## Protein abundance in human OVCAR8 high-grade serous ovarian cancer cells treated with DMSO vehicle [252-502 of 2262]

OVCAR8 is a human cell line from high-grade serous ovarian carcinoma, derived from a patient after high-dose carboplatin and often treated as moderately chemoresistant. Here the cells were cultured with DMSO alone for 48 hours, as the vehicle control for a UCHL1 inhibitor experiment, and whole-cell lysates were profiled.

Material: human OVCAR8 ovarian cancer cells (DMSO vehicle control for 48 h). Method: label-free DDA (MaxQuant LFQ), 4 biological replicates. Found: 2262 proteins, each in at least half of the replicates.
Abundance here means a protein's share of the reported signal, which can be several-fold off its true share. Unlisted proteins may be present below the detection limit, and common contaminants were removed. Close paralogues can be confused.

| Rank | Symbol | Protein name | Share (ppm) | Seen in |
| --- | --- | --- | --- | --- |
| 252 | LRRC59 | Leucine-rich repeat-containing protein 59 | 710 | 4/4 |
| 253 | TALDO1 | Transaldolase | 710 | 4/4 |
| 254 | RPS28 | Small ribosomal subunit protein eS28 | 710 | 4/4 |
| 255 | EEF1A2 | Elongation factor 1-alpha 2 | 710 | 4/4 |
| 256 | CALU | Calumenin | 710 | 4/4 |
| 257 | PSMA7 | Proteasome subunit alpha type-7 | 710 | 4/4 |
| 258 | PRKCSH | Glucosidase 2 subunit beta | 700 | 4/4 |
| 259 | TPM2 | Tropomyosin beta chain | 700 | 4/4 |
| 260 | ARF4 | ADP-ribosylation factor 4 | 700 | 4/4 |
| 261 | RAB11B | Ras-related protein Rab-11B | 700 | 4/4 |
| 262 | PFKP | ATP-dependent 6-phosphofructokinase, platelet type | 700 | 4/4 |
| 263 | UAP1 | UDP-N-acetylhexosamine pyrophosphorylase | 700 | 4/4 |
| 264 | RPS6 | Small ribosomal subunit protein eS6 | 690 | 4/4 |
| 265 | ILF2 | Interleukin enhancer-binding factor 2 | 690 | 4/4 |
| 266 | XRCC5 | X-ray repair cross-complementing protein 5 | 690 | 4/4 |
| 267 | RPS10 | Small ribosomal subunit protein eS10 | 690 | 4/4 |
| 268 | RPL18A | Large ribosomal subunit protein eL20 | 680 | 4/4 |
| 269 | CCN1 | CCN family member 1 | 680 | 4/4 |
| 270 | ANXA6 | Annexin A6 | 680 | 4/4 |
| 271 | GPI | Glucose-6-phosphate isomerase | 680 | 4/4 |
| 272 | CAPZB | F-actin-capping protein subunit beta | 680 | 4/4 |
| 273 | PYGL | Glycogen phosphorylase, liver form | 670 | 4/4 |
| 274 | RPS14 | Small ribosomal subunit protein uS11 | 670 | 4/4 |
| 275 | RPL3 | Large ribosomal subunit protein uL3 | 670 | 4/4 |
| 276 | MAPRE1 | Microtubule-associated protein RP/EB family member 1 | 670 | 4/4 |
| 277 | CTTN | Src substrate cortactin | 660 | 4/4 |
| 278 | APRT | Adenine phosphoribosyltransferase | 660 | 4/4 |
| 279 | G3BP1 | Ras GTPase-activating protein-binding protein 1 | 660 | 4/4 |
| 280 | MDH2 | Malate dehydrogenase, mitochondrial | 650 | 4/4 |
| 281 | DHX9 | ATP-dependent RNA helicase A | 650 | 4/4 |
| 282 | PSMA1 | Proteasome subunit alpha type-1 | 650 | 4/4 |
| 283 | GOT2 | Aspartate aminotransferase, mitochondrial | 640 | 4/4 |
| 284 | RPL36 | Large ribosomal subunit protein eL36 | 640 | 4/4 |
| 285 | SSBP1 | Single-stranded DNA-binding protein, mitochondrial | 640 | 4/4 |
| 286 | SRSF5 | Serine/arginine-rich splicing factor 5 | 640 | 4/4 |
| 287 | PSMA6 | Proteasome subunit alpha type-6 | 640 | 4/4 |
| 288 | RPS26/RPS26P11 | Small ribosomal subunit protein eS26 | 630 | 4/4 |
| 289 | PARP1 | Poly [ADP-ribose] polymerase 1 | 630 | 4/4 |
| 290 | TCP1 | T-complex protein 1 subunit alpha | 630 | 4/4 |
| 291 | CCT6A | T-complex protein 1 subunit zeta | 630 | 4/4 |
| 292 | GNB1 | Guanine nucleotide-binding protein G(I)/G(S)/G(T) subunit beta-1 | 630 | 4/4 |
| 293 | TUFM | Elongation factor Tu, mitochondrial | 630 | 4/4 |
| 294 | ARHGDIA | Rho GDP-dissociation inhibitor 1 | 630 | 4/4 |
| 295 | MTHFD1 | C-1-tetrahydrofolate synthase, cytoplasmic | 630 | 4/4 |
| 296 | MAP4 | Microtubule-associated protein 4 | 620 | 4/4 |
| 297 | EIF2S3/EIF2S3B | Eukaryotic translation initiation factor 2 subunit 3 | 620 | 4/4 |
| 298 | FHL2 | Four and a half LIM domains protein 2 | 610 | 4/4 |
| 299 | SRSF7 | Serine/arginine-rich splicing factor 7 | 610 | 4/4 |
| 300 | ECI1 | Enoyl-CoA delta isomerase 1, mitochondrial | 610 | 4/4 |
| 301 | RPL13A/RPL13AP3 | Large ribosomal subunit protein uL13 | 600 | 4/4 |
| 302 | CCT4 | T-complex protein 1 subunit delta | 600 | 4/4 |
| 303 | RPS21 | Small ribosomal subunit protein eS21 | 600 | 4/4 |
| 304 | PGLS | 6-phosphogluconolactonase | 600 | 4/4 |
| 305 | TRAP1 | Heat shock protein 75 kDa, mitochondrial | 600 | 4/4 |
| 306 | PHB1 | Prohibitin 1 | 590 | 4/4 |
| 307 | JPT1 | Jupiter microtubule associated homolog 1 | 590 | 4/4 |
| 308 | PSMB5 | Proteasome subunit beta type-5 | 590 | 4/4 |
| 309 | PHB2 | Prohibitin-2 | 590 | 4/4 |
| 310 | SNRPA | U1 small nuclear ribonucleoprotein A | 580 | 4/4 |
| 311 | HNRNPA3 | Heterogeneous nuclear ribonucleoprotein A3 | 580 | 4/4 |
| 312 | RPL35 | Large ribosomal subunit protein uL29 | 580 | 4/4 |
| 313 | CSE1L | Exportin-2 | 580 | 4/4 |
| 314 | PSMB6 | Proteasome subunit beta type-6 | 580 | 4/4 |
| 315 | CORO1C | Coronin-1C | 570 | 4/4 |
| 316 | PSMB1 | Proteasome subunit beta type-1 | 570 | 4/4 |
| 317 | RPL26/RPL26L1 | Large ribosomal subunit protein uL24 | 570 | 4/4 |
| 318 | UBA1 | Ubiquitin-like modifier-activating enzyme 1 | 570 | 4/4 |
| 319 | HSPA4 | Heat shock 70 kDa protein 4 | 570 | 4/4 |
| 320 | PRMT5 | Protein arginine N-methyltransferase 5 | 560 | 4/4 |
| 321 | ELAVL1 | ELAV-like protein 1 | 560 | 4/4 |
| 322 | RPS19 | Small ribosomal subunit protein eS19 | 560 | 4/4 |
| 323 | RANBP1 | Ran-specific GTPase-activating protein | 560 | 4/4 |
| 324 | SNU13 | NHP2-like protein 1 | 560 | 4/4 |
| 325 | CAP1 | Adenylyl cyclase-associated protein 1 | 560 | 4/4 |
| 326 | HDGF | Hepatoma-derived growth factor | 550 | 4/4 |
| 327 | UQCRC2 | Cytochrome b-c1 complex subunit 2, mitochondrial | 550 | 4/4 |
| 328 | TMPO | Lamina-associated polypeptide 2, isoform alpha | 550 | 4/4 |
| 329 | RAB7A | Ras-related protein Rab-7a | 550 | 4/4 |
| 330 | RPLP2 | Large ribosomal subunit protein P2 | 550 | 4/4 |
| 331 | RBBP4 | Histone-binding protein RBBP4 | 550 | 4/4 |
| 332 | SET | Protein SET | 540 | 4/4 |
| 333 | ANP32A | Acidic leucine-rich nuclear phosphoprotein 32 family member A | 540 | 4/4 |
| 334 | EIF2S1 | Eukaryotic translation initiation factor 2 subunit 1 | 540 | 4/4 |
| 335 | CDA | Cytidine deaminase | 540 | 4/4 |
| 336 | RPS5 | Small ribosomal subunit protein uS7 | 540 | 4/4 |
| 337 | MYL12A/MYL12B | Myosin regulatory light chain 12A | 540 | 4/4 |
| 338 | EIF3F | Eukaryotic translation initiation factor 3 subunit F | 530 | 4/4 |
| 339 | ALYREF | THO complex subunit 4 | 530 | 4/4 |
| 340 | PSMB7 | Proteasome subunit beta type-7 | 530 | 4/4 |
| 341 | SEC13 | Protein SEC13 homolog | 530 | 4/4 |
| 342 | RTN3 | Reticulon-3 | 520 | 4/4 |
| 343 | PPME1 | Protein phosphatase methylesterase 1 | 520 | 4/4 |
| 344 | SUGT1 | Protein SGT1 homolog | 520 | 4/4 |
| 345 | CCT7 | T-complex protein 1 subunit eta | 520 | 4/4 |
| 346 | RFTN1 | Raftlin | 510 | 4/4 |
| 347 | EIF4A3 | Eukaryotic initiation factor 4A-III | 510 | 4/4 |
| 348 | RPN2 | Dolichyl-diphosphooligosaccharide--protein glycosyltransferase subunit 2 | 510 | 4/4 |
| 349 | PDLIM1 | PDZ and LIM domain protein 1 | 500 | 4/4 |
| 350 | DEK | Protein DEK | 500 | 4/4 |
| 351 | CAPG | Macrophage-capping protein | 500 | 4/4 |
| 352 | ATP1A1/ATP1A3 | Sodium/potassium-transporting ATPase subunit alpha-1 | 500 | 4/4 |
| 353 | EIF6 | Eukaryotic translation initiation factor 6 | 500 | 4/4 |
| 354 | PODXL | Podocalyxin | 500 | 4/4 |
| 355 | SAR1A | Small COPII coat GTPase SAR1A | 500 | 4/4 |
| 356 | PSMA4 | Proteasome subunit alpha type-4 | 500 | 4/4 |
| 357 | RAB5C | Ras-related protein Rab-5C | 490 | 4/4 |
| 358 | HLA-B | HLA class I histocompatibility antigen, B alpha chain | 490 | 4/4 |
| 359 | PNP | Purine nucleoside phosphorylase | 490 | 4/4 |
| 360 | RAP1B/RAP1BL | Ras-related protein Rap-1b | 490 | 4/4 |
| 361 | LRPPRC | Leucine-rich PPR motif-containing protein, mitochondrial | 490 | 4/4 |
| 362 | MACROH2A1 | Core histone macro-H2A.1 | 490 | 4/4 |
| 363 | LMNB1 | Lamin-B1 | 490 | 4/4 |
| 364 | SNRPE | Small nuclear ribonucleoprotein E | 480 | 3/4 |
| 365 | PLIN3 | Perilipin-3 | 480 | 4/4 |
| 366 | RBM8A | RNA-binding protein 8A | 480 | 4/4 |
| 367 | EHD1 | EH domain-containing protein 1 | 480 | 4/4 |
| 368 | S100A10 | Protein S100-A10 | 480 | 4/4 |
| 369 | CDC37 | Hsp90 co-chaperone Cdc37 | 480 | 4/4 |
| 370 | RPL35A | Large ribosomal subunit protein eL33 | 480 | 4/4 |
| 371 | SNRNP70 | U1 small nuclear ribonucleoprotein 70 kDa | 480 | 4/4 |
| 372 | RPL38 | Large ribosomal subunit protein eL38 | 470 | 4/4 |
| 373 | SARS1 | Serine--tRNA ligase, cytoplasmic | 470 | 4/4 |
| 374 | RAB14 | Ras-related protein Rab-14 | 470 | 4/4 |
| 375 | DARS1 | Aspartate--tRNA ligase, cytoplasmic | 470 | 4/4 |
| 376 | PSMB4 | Proteasome subunit beta type-4 | 470 | 4/4 |
| 377 | HNRNPH3 | Heterogeneous nuclear ribonucleoprotein H3 | 470 | 4/4 |
| 378 | TPD52L2 | Tumor protein D54 | 470 | 4/4 |
| 379 | NUDT21 | Cleavage and polyadenylation specificity factor subunit 5 | 470 | 4/4 |
| 380 | HLA-A | HLA class I histocompatibility antigen, A alpha chain | 470 | 4/4 |
| 381 | SUPT16H | FACT complex subunit SPT16 | 470 | 4/4 |
| 382 | GLO1 | Lactoylglutathione lyase | 470 | 4/4 |
| 383 | DDX5 | Probable ATP-dependent RNA helicase DDX5 | 460 | 4/4 |
| 384 | CSTB | Cystatin-B | 460 | 4/4 |
| 385 | TPM4 | Tropomyosin alpha-4 chain | 460 | 4/4 |
| 386 | FERMT2 | Fermitin family homolog 2 | 460 | 4/4 |
| 387 | EXOC7 | Exocyst complex component 7 | 460 | 3/4 |
| 388 | ACTR1A | Alpha-centractin | 460 | 4/4 |
| 389 | SEC22B | Vesicle-trafficking protein SEC22b | 450 | 4/4 |
| 390 | ACLY | ATP-citrate synthase | 450 | 4/4 |
| 391 | PDIA4 | Protein disulfide-isomerase A4 | 450 | 4/4 |
| 392 | RPN1 | Dolichyl-diphosphooligosaccharide--protein glycosyltransferase subunit 1 | 450 | 4/4 |
| 393 | DYNLL1 | Dynein light chain 1, cytoplasmic | 450 | 4/4 |
| 394 | CYC1 | Cytochrome c1, heme protein, mitochondrial | 450 | 4/4 |
| 395 | PSME1 | Proteasome activator complex subunit 1 | 450 | 4/4 |
| 396 | PSMA3 | Proteasome subunit alpha type-3 | 440 | 4/4 |
| 397 | GNB2 | Guanine nucleotide-binding protein G(I)/G(S)/G(T) subunit beta-2 | 440 | 4/4 |
| 398 | PCMT1 | Protein-L-isoaspartate(D-aspartate) O-methyltransferase | 440 | 4/4 |
| 399 | EWSR1 | RNA-binding protein EWS | 440 | 4/4 |
| 400 | MYDGF | Myeloid-derived growth factor | 440 | 4/4 |
| 401 | RTN4 | Reticulon-4 | 430 | 4/4 |
| 402 | ANP32B | Acidic leucine-rich nuclear phosphoprotein 32 family member B | 430 | 4/4 |
| 403 | EIF3G | Eukaryotic translation initiation factor 3 subunit G | 430 | 4/4 |
| 404 | COPG1 | Coatomer subunit gamma-1 | 430 | 4/4 |
| 405 | TLN1 | Talin-1 | 430 | 4/4 |
| 406 | LASP1 | LIM and SH3 domain protein 1 | 430 | 4/4 |
| 407 | WDR1 | WD repeat-containing protein 1 | 430 | 4/4 |
| 408 | QARS1 | Glutamine--tRNA ligase | 430 | 4/4 |
| 409 | PRKDC | DNA-dependent protein kinase catalytic subunit | 430 | 4/4 |
| 410 | RAC1/RAC3 | Ras-related C3 botulinum toxin substrate 1 | 420 | 4/4 |
| 411 | MAT2A | S-adenosylmethionine synthase isoform type-2 | 420 | 4/4 |
| 412 | HINT1 | Adenosine 5'-monophosphoramidase HINT1 | 420 | 4/4 |
| 413 | ARPC4 | Actin-related protein 2/3 complex subunit 4 | 420 | 4/4 |
| 414 | USP5 | Ubiquitin carboxyl-terminal hydrolase 5 | 420 | 4/4 |
| 415 | PGD | 6-phosphogluconate dehydrogenase, decarboxylating | 420 | 4/4 |
| 416 | UQCRC1 | Cytochrome b-c1 complex subunit 1, mitochondrial | 420 | 4/4 |
| 417 | MYO1C | Unconventional myosin-Ic | 420 | 4/4 |
| 418 | SEPTIN2 | Septin-2 | 420 | 4/4 |
| 419 | FAU | Ubiquitin-like FUBI-ribosomal protein eS30 fusion protein | 410 | 4/4 |
| 420 | ARPC3 | Actin-related protein 2/3 complex subunit 3 | 410 | 4/4 |
| 421 | PRDX5 | Peroxiredoxin-5, mitochondrial | 410 | 4/4 |
| 422 | NSFL1C | NSFL1 cofactor p47 | 410 | 4/4 |
| 423 | DPYSL2 | Dihydropyrimidinase-related protein 2 | 410 | 4/4 |
| 424 | ACTR2 | Actin-related protein 2 | 410 | 4/4 |
| 425 | ADH5 | Alcohol dehydrogenase class-3 | 410 | 4/4 |
| 426 | RPL31 | Large ribosomal subunit protein eL31 | 410 | 4/4 |
| 427 | CAVIN1 | Caveolae-associated protein 1 | 410 | 4/4 |
| 428 | HSPH1 | Heat shock protein 105 kDa | 400 | 4/4 |
| 429 | CYB5B | Cytochrome b5 type B | 400 | 4/4 |
| 430 | SPTBN1 | Spectrin beta chain, non-erythrocytic 1 | 400 | 4/4 |
| 431 | EEF1B2 | Elongation factor 1-beta | 400 | 4/4 |
| 432 | FASN | Fatty acid synthase | 400 | 4/4 |
| 433 | NEDD8 | Ubiquitin-like protein NEDD8 | 400 | 4/4 |
| 434 | IGF2BP2 | Insulin-like growth factor 2 mRNA-binding protein 2 | 400 | 4/4 |
| 435 | CDV3 | Protein CDV3 homolog | 400 | 4/4 |
| 436 | VARS1 | Valine--tRNA ligase | 400 | 4/4 |
| 437 | HM13 | Signal peptide peptidase | 390 | 4/4 |
| 438 | CTSB | Cathepsin B | 390 | 4/4 |
| 439 | PSMB3 | Proteasome subunit beta type-3 | 390 | 4/4 |
| 440 | PFN2 | Profilin-2 | 390 | 4/4 |
| 441 | TXNDC5 | Thioredoxin domain-containing protein 5 | 390 | 4/4 |
| 442 | SNRPC | U1 small nuclear ribonucleoprotein C | 390 | 3/4 |
| 443 | RPL32 | Large ribosomal subunit protein eL32 | 390 | 4/4 |
| 444 | CCT5 | T-complex protein 1 subunit epsilon | 390 | 4/4 |
| 445 | PSMD2 | 26S proteasome non-ATPase regulatory subunit 2 | 390 | 4/4 |
| 446 | CRIP2 | Cysteine-rich protein 2 | 390 | 4/4 |
| 447 | SHMT2 | Serine hydroxymethyltransferase, mitochondrial | 390 | 4/4 |
| 448 | CKB | Creatine kinase B-type | 380 | 4/4 |
| 449 | ANXA7 | Annexin A7 | 380 | 4/4 |
| 450 | CAPRIN1 | Caprin-1 | 380 | 4/4 |
| 451 | BTF3 | Transcription factor BTF3 | 380 | 4/4 |
| 452 | UQCR10 | Cytochrome b-c1 complex subunit 9 | 380 | 3/4 |
| 453 | RPL17 | Large ribosomal subunit protein uL22 | 380 | 4/4 |
| 454 | SLC16A1 | Monocarboxylate transporter 1 | 380 | 4/4 |
| 455 | PPP1CA | Serine/threonine-protein phosphatase PP1-alpha catalytic subunit | 380 | 4/4 |
| 456 | ARPC5 | Actin-related protein 2/3 complex subunit 5 | 380 | 4/4 |
| 457 | DDX21 | Nucleolar RNA helicase 2 | 380 | 4/4 |
| 458 | FKBP3 | Peptidyl-prolyl cis-trans isomerase FKBP3 | 380 | 4/4 |
| 459 | HNRNPR | Heterogeneous nuclear ribonucleoprotein R | 370 | 4/4 |
| 460 | HMGB2 | High mobility group protein B2 | 370 | 4/4 |
| 461 | RHOA | Transforming protein RhoA | 370 | 4/4 |
| 462 | KHDRBS1 | KH domain-containing, RNA-binding, signal transduction-associated protein 1 | 370 | 4/4 |
| 463 | FH | Fumarate hydratase, mitochondrial | 370 | 4/4 |
| 464 | PFDN2 | Prefoldin subunit 2 | 370 | 4/4 |
| 465 | RCC1 | Regulator of chromosome condensation | 360 | 4/4 |
| 466 | CYCS | Cytochrome c | 360 | 4/4 |
| 467 | CTPS1 | CTP synthase 1 | 360 | 4/4 |
| 468 | A0A1W2PNV4 | Actin-related protein 2/3 complex subunit 1A | 360 | 4/4 |
| 469 | TPM1 | Tropomyosin alpha-1 chain | 360 | 4/4 |
| 470 | SEPTIN11 | Septin-11 | 360 | 4/4 |
| 471 | CD44 | CD44 antigen | 360 | 4/4 |
| 472 | HLA-C | HLA class I histocompatibility antigen, C alpha chain | 360 | 4/4 |
| 473 | SF3A3 | Splicing factor 3A subunit 3 | 360 | 4/4 |
| 474 | CARHSP1 | Calcium-regulated heat-stable protein 1 | 360 | 4/4 |
| 475 | RCN1 | Reticulocalbin-1 | 360 | 4/4 |
| 476 | SNRPD2 | Small nuclear ribonucleoprotein Sm D2 | 360 | 4/4 |
| 477 | CAV1 | Caveolin-1 | 360 | 4/4 |
| 478 | PYGB | Glycogen phosphorylase, brain form | 360 | 4/4 |
| 479 | IPO9 | Importin-9 | 360 | 4/4 |
| 480 | TMX1 | Thioredoxin-related transmembrane protein 1 | 350 | 4/4 |
| 481 | EIF3E | Eukaryotic translation initiation factor 3 subunit E | 350 | 4/4 |
| 482 | EDF1 | Endothelial differentiation-related factor 1 | 350 | 4/4 |
| 483 | RUVBL2 | RuvB-like 2 | 350 | 4/4 |
| 484 | ASPH | Aspartyl/asparaginyl beta-hydroxylase | 350 | 4/4 |
| 485 | EIF3I | Eukaryotic translation initiation factor 3 subunit I | 350 | 4/4 |
| 486 | SEPTIN7 | Septin-7 | 350 | 4/4 |
| 487 | UBE2I | SUMO-conjugating enzyme UBC9 | 350 | 4/4 |
| 488 | RAB1B/RAB1C | Ras-related protein Rab-1B | 350 | 4/4 |
| 489 | GLOD4 | Glyoxalase domain-containing protein 4 | 340 | 4/4 |
| 490 | VPS26A | Vacuolar protein sorting-associated protein 26A | 340 | 4/4 |
| 491 | STOML2 | Stomatin-like protein 2, mitochondrial | 340 | 4/4 |
| 492 | SRSF1 | Serine/arginine-rich splicing factor 1 | 340 | 4/4 |
| 493 | PSMB2 | Proteasome subunit beta type-2 | 340 | 4/4 |
| 494 | SUB1 | Activated RNA polymerase II transcriptional coactivator p15 | 340 | 4/4 |
| 495 | DYNC1H1 | Cytoplasmic dynein 1 heavy chain 1 | 340 | 4/4 |
| 496 | CPSF6 | Cleavage and polyadenylation specificity factor subunit 6 | 340 | 4/4 |
| 497 | PUF60 | Poly(U)-binding-splicing factor PUF60 | 340 | 4/4 |
| 498 | HNRNPDL | Heterogeneous nuclear ribonucleoprotein D-like | 340 | 4/4 |
| 499 | CNBP | CCHC-type zinc finger nucleic acid binding protein | 330 | 4/4 |
| 500 | PSMD3 | 26S proteasome non-ATPase regulatory subunit 3 | 330 | 4/4 |
| 501 | FHL1 | Four and a half LIM domains protein 1 | 330 | 4/4 |
| 502 | SF3B3 | Splicing factor 3B subunit 3 | 330 | 4/4 |